## PF3D7_0520500 Phosphomethylpyrimidine kinase, putative in Plasmodium falciparum

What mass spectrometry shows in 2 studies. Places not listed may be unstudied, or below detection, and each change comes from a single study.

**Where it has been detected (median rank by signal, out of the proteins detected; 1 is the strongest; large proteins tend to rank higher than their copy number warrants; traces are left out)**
* cultured cells | no. 2400 of 4100 (1 study)
* gametocytes | no. 2900 of 4300 (1 study)
* asexual blood stage (Plasmodium falciparum with Homo sapiens) | no. 3400 of 5900 (1 study)